== Polar metabolites (HILIC positive mode) in SUCLA2-mutant human fibroblasts after five days of low-serum culture versus proliferating cells ==

Fibroblasts from patients with recessive mutations in SUCLA2, the beta subunit of TCA-cycle succinyl-CoA ligase, were grown either in standard proliferative conditions or for five days in low serum, which makes them stop dividing. Intracellular metabolites were extracted in aqueous methanol and measured by HILIC LC-MS in positive ion mode.

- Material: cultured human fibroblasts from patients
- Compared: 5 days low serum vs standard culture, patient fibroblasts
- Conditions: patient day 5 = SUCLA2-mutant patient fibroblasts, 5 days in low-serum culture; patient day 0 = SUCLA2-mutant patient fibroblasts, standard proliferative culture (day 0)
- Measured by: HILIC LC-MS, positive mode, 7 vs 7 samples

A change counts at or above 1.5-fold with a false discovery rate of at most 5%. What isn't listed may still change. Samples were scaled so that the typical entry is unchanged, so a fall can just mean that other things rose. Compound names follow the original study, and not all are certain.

Of 128 compounds tested, 18 were higher and 37 lower in “patient day 5” than in “patient day 0”.

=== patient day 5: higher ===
Name	Fold change	Same direction in
5-Aminoimidazole ribotide	14×	7/7
Sphingosine or 3-Dehydrosphinganine	3.3×	7/7
Adenosine	3×	7/7
Glycerophosphocholine	2.4×	7/7
Mevalonic acid	2.4×	7/7
Glutamine	2.3×	7/7
3-Ureidoisobutyric acid or Glycylsarcosine	2.3×	7/7
Histamine	2.1×	7/7
Histidine	1.9×	7/7
Indole-3-acetic acid or 5-Hydroxyindoleacetaldehyde	1.8×	7/7
Anthranilic acid	1.8×	7/7
Folic acid	1.8×	7/7
Alanine	1.8×	7/7
Pyridoxal	1.8×	7/7
Choline	1.7×	7/7
1-Methylnicotinamide	1.7×	7/7
5-Guanidino-2-oxopentanoic acid	1.7×	7/7
Sarcosine	1.7×	7/7

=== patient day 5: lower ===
Name	Fold change	Same direction in
Homocysteine	200×	7/7
N-Methylethanolamine phosphate	24×	7/7
CAR 18:3	16×	7/7
CAR 10:1	14×	7/7
Xanthosine	13×	7/7
N-Glycolylneuraminic acid	13×	7/7
Methylimidazoleacetic acid	11×	7/7
Citrulline	11×	7/7
Creatinine	11×	7/7
CAR 16:0;OH	7.5×	7/7
CAR 8:0	6.6×	7/7
Trimethylamine N-oxide	5.5×	7/7
N6,N6,N6-Trimethyllysine	5.1×	7/7
CAR 10:0	4.8×	7/7
CAR 4:0	4.8×	7/7
Phosphodimethylethanolamine	4.4×	7/7
Urocanic acid	4.2×	7/7
Dimethylglycine	4.2×	7/7
Alanylleucine	4×	7/7
CAR 2:0	4×	7/7
Carnitine	3.7×	7/7
CAR 18:0	3.3×	7/7
Ornithine	3.1×	7/7
CAR 8:1	2.9×	7/7
4-Trimethylammoniobutanal	2.9×	7/7
Biotin	2.6×	7/7
5-Hydroxyindoleacetic acid	2.4×	6/7
N2-Acetylornithine	2.4×	7/7
Pseudoecgonine or Ecgonine	2.4×	7/7
Kynurenine	2.1×	6/7
CAR 5:1	2.1×	7/7
Thymine or Imidazoleacetic acid	2×	7/7
CAR 15:0	2×	7/7
CAR 17:0	2×	7/7
Betaine	1.7×	7/7
Creatine	1.6×	7/7
CAR 3:0	1.5×	7/7

Free carnitine and short- and medium-chain acylcarnitines fall after serum withdrawal, together with creatinine, citrulline and homocysteine, while glutamine, histidine, adenosine and the purine intermediate 5-aminoimidazole ribotide rise. Part of the decrease likely reflects reduced supply from serum, as seen for N-glycolylneuraminic acid, a non-human sialic acid taken up from bovine serum. Cell arrest and the lower serum content change together in this design.